peptidoglycan glycosyltransferase (PP_1058) in Pseudomonas putida

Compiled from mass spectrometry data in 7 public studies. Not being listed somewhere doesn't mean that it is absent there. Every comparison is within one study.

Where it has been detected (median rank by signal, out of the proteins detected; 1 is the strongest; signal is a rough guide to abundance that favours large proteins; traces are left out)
cultured cells: #1000 of 2100 (6 studies, 760 to 1300)

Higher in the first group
fleQ deletion vs parent strain — engineered Pseudomonas putida KT2440 strain 2162 cells — 2.2-fold (n=4)

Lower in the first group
isoprenol vs no isoprenol — Pseudomonas putida KT2440 strain HGL0500 cultured in M9 glucose medium — quantified only in 0500 no isoprenol (n=3)